# Effect of 24 h olaparib on polar metabolites in olaparib-adapted human Kuramochi ovarian cancer cells

Kuramochi ovarian cancer cells previously adapted to the PARP inhibitor olaparib by stepwise dose escalation were grown either without drug or with 320 µM olaparib for 24 hours. Polar metabolites were compared by HILIC liquid chromatography–mass spectrometry.

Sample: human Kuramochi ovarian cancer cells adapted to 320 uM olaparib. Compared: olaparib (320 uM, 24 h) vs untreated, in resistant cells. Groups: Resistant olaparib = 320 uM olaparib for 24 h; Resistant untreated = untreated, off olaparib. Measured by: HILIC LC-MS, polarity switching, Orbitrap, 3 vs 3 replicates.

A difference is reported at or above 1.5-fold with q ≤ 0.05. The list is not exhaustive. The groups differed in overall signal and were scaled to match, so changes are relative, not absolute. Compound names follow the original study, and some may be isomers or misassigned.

Of 97 compounds tested, 6 were higher and 9 lower in “Resistant olaparib” than in “Resistant untreated”.

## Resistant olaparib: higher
N-Acetylglutamic acid: 3.1×, 3/3 agree; N-Acetylornithine: 2×, 3/3 agree; Threonine: 1.7×, 3/3 agree; Allantoin: 1.6×, 3/3 agree; Tryptophan: 1.6×, 3/3 agree; Pantothenic acid: 1.5×, 3/3 agree.

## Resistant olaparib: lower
CAR 5:0: 8×, 3/3 agree; CAR 4:0: 6.2×, 3/3 agree; CAR 3:0: 3×, 3/3 agree; Carnitine: 2.7×, 3/3 agree; Hypotaurine: 2.6×, 3/3 agree; Nicotinamide: 2.4×, 3/3 agree; Cystathionine: 2.1×, 3/3 agree; Adenine: 2×, 3/3 agree; Aspartic acid: 2×, 3/3 agree.

Even in the adapted cells, the drug lowers free carnitine and the short-chain acylcarnitines CAR 3:0, CAR 4:0 and CAR 5:0. N-acetylglutamic acid and N-acetylornithine, which belong to arginine and urea-cycle related metabolism, rise with treatment.